== SRP54 (Signal recognition particle subunit SRP54) in Homo sapiens (entries 1 to 225 of 903) ==

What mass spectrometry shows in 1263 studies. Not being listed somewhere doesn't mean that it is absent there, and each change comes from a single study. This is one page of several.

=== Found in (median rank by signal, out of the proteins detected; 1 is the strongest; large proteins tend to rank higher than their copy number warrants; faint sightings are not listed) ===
- NCI-H929 cells	#81 of 8500 (1 study)
- giant cell tumor of bone cells	#170 of 7000 (1 study)
- osteosarcoma cells	#190 of 7100 (1 study)
- osteoblasts	#220 of 7100 (1 study)
- JJN-3 cells	#250 of 8400 (1 study)
- THP-1 macrophages (Homo sapiens with Vaccinia virus)	#260 of 7200 (1 study)
- SNU-C5 cells (Homo sapiens with Escherichia coli)	#320 of 9100 (1 study)
- head and neck squamous cell carcinoma tumor	#330 of 9200 (1 study)
- LM2 cells	#300 of 7400 (1 study)
- SNU-C5 cells	#340 of 8000 (1 study)
- fibroblasts (Homo sapiens with Murine respirovirus)	#340 of 7300 (1 study)
- HFFF-TERT fibroblasts (Homo sapiens with human cytomegalovirus)	#320 of 5800 (1 study)
- fibroblasts (Homo sapiens with human cytomegalovirus)	#380 of 6600 (1 study)
- OCI-Ly1 cells	#440 of 7900 (1 study)
- MRC-5 cells (Homo sapiens with Simian adenovirus Y25 with Severe acute respiratory syndrome coronavirus 2)	#380 of 5900 (1 study)
- A549 cells (Homo sapiens with Simian adenovirus Y25 with Severe acute respiratory syndrome coronavirus 2)	#390 of 6400 (1 study)
- HFFF-TERT fibroblasts (Homo sapiens with Vaccinia virus)	#420 of 6900 (2 studies, 360 to 480)
- HFFF-TERT fibroblasts	#420 of 6900 (2 studies, 370 to 480)
- HFFF-TERT fibroblasts (Homo sapiens with Human betaherpesvirus 5)	#430 of 7000 (2 studies, 400 to 460)
- SaOS-2 cells	#440 of 7000 (1 study)
- MDA-MB-231-LM2 cells	#400 of 5600 (1 study)
- 1321N1 cells	#560 of 11000 (1 study)
- MCF7 and T47D cells	#470 of 7400 (1 study)
- cultured breast cell line	#460 of 6900 (1 study)
- RC-K8 cells	#510 of 7800 (1 study)
- fibroblasts (Homo sapiens with Human betaherpesvirus 5)	#490 of 6900 (1 study)
- cancer cell lines	#490 of 6900 (2 studies, 350 to 640)
- NALM-6 cells	#550 of 8100 (1 study)
- iPSC-derived neuronal cells	#540 of 7600 (1 study)
- Flp-In 293 cells	#550 of 7700 (1 study)
- HCCLM3 cells	#500 of 5800 (1 study)
- SW1990 cells	#550 of 7000 (1 study)
- mesangial cells	#550 of 6800 (1 study)
- HFFF2 cells (Homo sapiens with Human betaherpesvirus 5)	#600 of 6800 (1 study)
- ABC-1 cells	#420 of 3300 (1 study)
- MRC-5 cells	#520 of 4700 (2 studies, 420 to 600)
- pleura	#580 of 5500 (1 study)
- cervical squamous cell carcinoma cells	#620 of 6300 (1 study)
- stem cell-derived cerebral organoids	#580 of 5600 (1 study)
- TEX cells	#650 of 6800 (1 study)
- NCI-H1568 cells	#680 of 7200 (1 study)
- Ewing sarcoma cells	#700 of 7300 (1 study)
- iPSC-derived neural cells	#750 of 8300 (1 study)
- ovarian clear cell carcinoma cells	#640 of 6100 (1 study)
- T-ALL cells	#720 of 7500 (1 study)
- luminal progenitor cells	#640 of 5800 (1 study)
- Flp-In T-REx 293 cells	#770 of 8300 (1 study)
- Ewing sarcoma xenograft tumors (Homo sapiens with Mus musculus)	#640 of 5600 (1 study)
- low-grade serous ovarian cancer cells	#500 of 3400 (1 study)
- retinal pigment epithelium	#720 of 7100 (1 study)
- embryoid bodies	#730 of 7200 (1 study)
- A549-hACE2 cells	#710 of 6700 (1 study)
- BJ fibroblasts	#430 of 2500 (1 study)
- MUTZ-3 cells	#560 of 4200 (1 study)
- 1BR3-hTERT cells	#750 of 7400 (1 study)
- MOLT-4 cells	#650 of 5600 (2 studies, 570 to 730)
- kidney tubular epithelial cells	#840 of 9200 (1 study)
- A549-hACE2 cells (Homo sapiens with Severe acute respiratory syndrome coronavirus 2)	#720 of 6700 (1 study)
- GSC456 glioblastoma stem cells	#740 of 7000 (1 study)
- HFFF2 cells	#730 of 6700 (1 study)
- SUM159PT cells	#670 of 5600 (5 studies, 360 to 1400)
- exocrine pancreas	#700 of 5800 (2 studies, 500 to 890)
- HEK293T cells (Homo sapiens with Severe acute respiratory syndrome coronavirus 2)	#670 of 5200 (1 study)
- pericytes	#750 of 6500 (1 study)
- limbal epithelial stem cells	#600 of 4100 (1 study)
- KMS-34 cells	#650 of 4700 (1 study)
- A673 cells	#730 of 5900 (2 studies, 510 to 960)
- LNCaP AI cells	#780 of 6700 (1 study)
- HaCaT cells (Homo sapiens with Human alphaherpesvirus 1)	#740 of 5800 (1 study)
- tumor	#780 of 6200 (1 study)
- MFM223 and MDA-MB-231 cells	#820 of 6900 (1 study)
- OV81.2 cells	#840 of 7200 (1 study)
- GAMG cells	#830 of 7000 (2 studies, 670 to 980)
- urothelial cells (Homo sapiens with BK polyomavirus)	#860 of 7500 (1 study)
- NB1 cells	#910 of 8300 (2 studies, 560 to 1300)
- WM239A cells	#860 of 7200 (1 study)
- cancer-associated fibroblasts	#830 of 6700 (2 studies, 370 to 1300)
- SiHa cells (Homo sapiens with Human papillomavirus type 16)	#640 of 3900 (1 study)
- SNU-423 cells	#830 of 6600 (1 study)
- germinal vesicle oocytes	#790 of 6000 (1 study)
- A549-ACE2 cells (Homo sapiens with Severe acute respiratory syndrome coronavirus 2)	#770 of 5700 (3 studies, 430 to 1200)
- KM12L4a cells	#770 of 5600 (1 study)
- A549-ACE2 cells	#780 of 5700 (3 studies, 410 to 1100)
- colorectal cancer organoids	#830 of 6200 (3 studies, 580 to 2100)
- naive pluripotent stem cells	#690 of 4300 (1 study)
- urothelial cells	#920 of 7500 (1 study)
- embryonic stem cells	#900 of 7200 (5 studies, 520 to 1500)
- RPMI-8226 cells	#840 of 6200 (2 studies, 440 to 1200)
- D283 Med cells	#1000 of 9600 (1 study)
- bladder cancer cell lines	#760 of 4900 (1 study)
- SD-1 cells	#820 of 5700 (1 study)
- Hs 578T cells	#830 of 5600 (2 studies, 780 to 870)
- lymphoblastoid cells	#660 of 3600 (2 studies, 600 to 730)
- SKOV3-IP1 cells	#880 of 6300 (1 study)
- U1 cells (Homo sapiens with Human immunodeficiency virus 1)	#890 of 6400 (1 study)
- urinary bladder	#750 of 4600 (1 study)
- NCI-H660 cells	#1100 of 9500 (1 study)
- OKF6/TERT1 cells	#720 of 4100 (1 study)
- placenta barrier model	#940 of 7000 (1 study)
- Burkitt lymphoma tumor	#780 of 4900 (1 study)
- Hep3B2.1-7 cells	#910 of 6600 (1 study)
- lymphoma cell lines	#1100 of 9100 (1 study)
- T47D cells	#730 of 4300 (8 studies, middle half 560 to 1100)
- endothelial cells	#740 of 4300 (1 study)
- pericytes (Homo sapiens with Human immunodeficiency virus 1 with Severe acute respiratory syndrome coronavirus 2)	#910 of 6500 (1 study)
- MEL202 R625G-DEG cells	#1000 of 7900 (1 study)
- BT-474 cells	#880 of 5800 (4 studies, 320 to 1500)
- PSN1 cells	#1100 of 8900 (1 study)
- BT-549 cells	#890 of 5900 (4 studies, 740 to 1800)
- Expi293F cells	#690 of 3400 (1 study)
- AML cells	#910 of 5800 (4 studies, 440 to 1300)
- cultured cancer cells	#1100 of 8300 (1 study)
- dermal lymphatic endothelial cells	#820 of 4600 (1 study)
- LNCaP cells	#850 of 5000 (8 studies, middle half 680 to 1000)
- HEK293 Flp-In cells	#1100 of 8400 (1 study)
- COR-L24 cells	#1100 of 8500 (1 study)
- Huh7 cells (Homo sapiens with SARS coronavirus)	#970 of 6500 (1 study)
- A549 cells (Homo sapiens with Human adenovirus C serotype 5)	#910 of 5600 (1 study)
- glioblastoma cells	#970 of 6400 (5 studies, 650 to 1600)
- DAOY cells	#940 of 5900 (2 studies, 590 to 1300)
- 293T cells (Homo sapiens with Severe acute respiratory syndrome coronavirus 2)	#1100 of 7600 (1 study)
- HEL cells	#900 of 5500 (1 study)
- pancreas	#730 of 3600 (6 studies, 530 to 2600)
- LS180 cells	#1300 of 11000 (1 study)
- Caco-2 cells	#890 of 5200 (5 studies, 710 to 2500)
- midbrain organoids	#980 of 6300 (1 study)
- pericytes (Homo sapiens with Severe acute respiratory syndrome coronavirus 2)	#1000 of 6500 (1 study)
- iPSC-derived cardioids	#840 of 4600 (1 study)
- low-grade serous ovarian carcinoma cell lines	#920 of 5500 (1 study)
- UT-7 cells	#950 of 5900 (1 study)
- RKO cells	#930 of 5600 (8 studies, middle half 820 to 1000)
- OVCAR-3 cells	#1200 of 8700 (2 studies, 1100 to 1300)
- HLE-B3 cells	#850 of 4600 (1 study)
- tumor pericytes	#940 of 5600 (1 study)
- BT-20 cells	#980 of 6000 (2 studies, 800 to 1200)
- 293T cells	#930 of 5400 (2 studies, 800 to 1100)
- bone marrow plasma cells	#900 of 4900 (2 studies, 530 to 1300)
- A549 cells	#1000 of 6200 (30 studies, middle half 650 to 1200)
- SW1463 cells	#1200 of 8600 (1 study)
- SCC13 cells	#860 of 4400 (1 study)
- OECM-1 cells	#1100 of 6700 (1 study)
- Merkel cell carcinoma xenograft tumor (Homo sapiens with Mus musculus)	#1300 of 11000 (1 study)
- BLM cells	#1100 of 7700 (1 study)
- PC-3 cells	#990 of 5800 (10 studies, middle half 950 to 1200)
- KM12 cells	#970 of 5500 (2 studies, 690 to 1200)
- pancreatic stellate cells	#850 of 4200 (1 study)
- RD cells (Homo sapiens with Enterovirus A71)	#670 of 2600 (1 study)
- iPSC-derived cardiac cells	#1100 of 6800 (1 study)
- MCF-7 cells	#880 of 4400 (34 studies, middle half 700 to 1100)
- iPSC-derived astrocytes (Homo sapiens with JC polyomavirus)	#1200 of 7600 (1 study)
- A1847 cells	#880 of 4400 (1 study)
- Huh7 cells (Homo sapiens with MERS coronavirus)	#1100 of 6900 (1 study)
- dermal microvascular endothelial cells	#1100 of 6700 (2 studies, 750 to 1400)
- N/TERT-1 keratinocytes	#1100 of 6900 (1 study)
- GP2d cells	#1000 of 6200 (1 study)
- HepAD38 cells	#880 of 4400 (1 study)
- bone marrow mesenchymal stem cells	#840 of 4000 (3 studies, 140 to 1100)
- Jurkat cells	#1000 of 5900 (18 studies, middle half 790 to 1200)
- hESC-derived organoids	#1100 of 7200 (1 study)
- SK-MEL-2 cells	#1100 of 6600 (1 study)
- OCI-AML5 cells	#1000 of 5900 (1 study)
- Patu-T cells	#710 of 2800 (1 study)
- esophagus	#920 of 4600 (4 studies, 200 to 2900)
- gastric cancer cell lines	#1200 of 7500 (1 study)
- NCH82 cells	#690 of 2600 (1 study)
- synovial membrane	#1100 of 7000 (1 study)
- SK-N-BE(2) cells	#1100 of 6600 (2 studies)
- T2 cells	#940 of 4700 (1 study)
- BeWo b30 cells	#870 of 4000 (1 study)
- A431 cells	#1100 of 6200 (4 studies, 1000 to 1500)
- U-87 MG cells	#1200 of 7400 (3 studies, 1100 to 1600)
- KM12SM cells	#1100 of 6700 (1 study)
- OE19 cells	#790 of 3200 (1 study)
- SK-MEL-147 cells	#1200 of 8000 (1 study)
- H4 neuroglioma cells	#810 of 3500 (1 study)
- VL-17A cells	#1100 of 6100 (1 study)
- SW620 cells	#1100 of 6800 (3 studies, 520 to 1400)
- BJ-5ta cells	#1100 of 6400 (1 study)
- skin-derived mast cells	#890 of 4100 (1 study)
- cortical organoids	#970 of 4900 (4 studies, 640 to 2000)
- valve interstitial cells	#1200 of 7600 (1 study)
- H441 cells	#1200 of 7600 (3 studies, 1200 to 1300)
- MOLM-13 cells	#1100 of 5800 (3 studies, 950 to 1200)
- Caco-2 cells (Homo sapiens with Severe acute respiratory syndrome coronavirus 2)	#1000 of 5100 (4 studies, 760 to 1200)
- HEK293 cells	#1100 of 5700 (50 studies, middle half 890 to 1300)
- Ishikawa cells	#1000 of 5400 (2 studies, 950 to 1100)
- LPS141 cells	#1100 of 6600 (1 study)
- CD4+ CAR-T cells	#1000 of 5100 (1 study)
- low-density neutrophils	#810 of 3200 (1 study)
- TT cells	#1300 of 8100 (1 study)
- HT-1080 cells	#1000 of 5000 (5 studies, 790 to 1700)
- pancreatic duct-like organoids	#1000 of 5200 (2 studies, 790 to 1300)
- HFF-1 cells (Homo sapiens with Human betaherpesvirus 5)	#1000 of 5100 (1 study)
- N/TERT keratinocytes	#980 of 4700 (1 study)
- WM-266-4 cells	#710 of 2500 (1 study)
- PeTa cells	#870 of 3700 (1 study)
- SET-2 cells	#1100 of 5900 (1 study)
- neural progenitor cells	#1200 of 7300 (3 studies, 800 to 1600)
- EOL-1 cells	#1100 of 5900 (1 study)
- NCI-H1975 cells	#1100 of 5500 (2 studies, 950 to 1200)
- A549 cells (Homo sapiens with Influenza A virus)	#1200 of 7100 (4 studies, 960 to 1500)
- SK-N-BE(2) cells (Homo sapiens with Human alphaherpesvirus 3)	#1100 of 5600 (1 study)
- EA.hy926 cells	#1300 of 7900 (2 studies, 870 to 1700)
- trophoblast stem cells	#1100 of 5200 (2 studies, 600 to 1500)
- NB4 cells	#1000 of 4900 (2 studies, 910 to 1100)
- induced pluripotent stem cells	#1200 of 7200 (19 studies, middle half 1100 to 1500)
- SU.86.86 cells	#1300 of 7900 (1 study)
- MD55A3 cells	#1300 of 7700 (1 study)
- MV4-11 cells	#1200 of 6700 (5 studies, 1100 to 1600)
- fibroblasts	#1100 of 5700 (6 studies, 340 to 1900)
- trophectoderm-like cells	#1400 of 8600 (1 study)
- glioma stem cells	#1200 of 7000 (3 studies, 920 to 1500)
- HMC3 cells	#1300 of 8100 (2 studies, 820 to 1800)
- A375 cells	#1100 of 5800 (15 studies, middle half 940 to 1300)
- Panc-1 cells	#1200 of 6200 (6 studies, 640 to 2000)
- meibomian gland carcinoma cells	#910 of 3800 (1 study)
- hTERT-BJ-5ta fibroblasts	#720 of 2300 (1 study)
- A549-ACE2 cells (Homo sapiens with Severe acute respiratory syndrome-related coronavirus)	#1100 of 5700 (1 study)
- ME-1 cells	#1100 of 5800 (1 study)
- LS1034 cells	#1300 of 7900 (1 study)
- Panc 10.05 cells	#1100 of 5500 (1 study)
- BxPC-3 cells	#870 of 3300 (3 studies, 850 to 1600)
- H1792 cells	#810 of 2900 (1 study)
- mesenchymal stem cells	#1000 of 4800 (4 studies, 440 to 1200)
- WaGa cells (Homo sapiens with Merkel cell polyomavirus)	#970 of 4200 (1 study)